Title: HIBCH 3-hydroxyisobutyryl-CoA hydrolase, Equus caballus [A0A5F5PM68]

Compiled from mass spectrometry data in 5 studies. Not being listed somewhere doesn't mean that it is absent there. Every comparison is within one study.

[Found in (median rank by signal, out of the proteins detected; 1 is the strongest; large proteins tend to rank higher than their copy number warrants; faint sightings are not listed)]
* right atrium  rank 170 of 3900 (2 studies, 160 to 180)
* left ventricle  rank 190 of 3600 (2 studies, 160 to 220)
* right ventricle  rank 220 of 4600 (1 study)
* left atrium  rank 200 of 3100 (3 studies, 160 to 250)
* endometrium  rank 790 of 2000 (1 study)
* superficial digital flexor tendon  rank 1800 of 4600 (1 study)
* common digital extensor tendon  rank 1700 of 3800 (1 study)
* deep digital flexor tendon  rank 1800 of 3900 (1 study)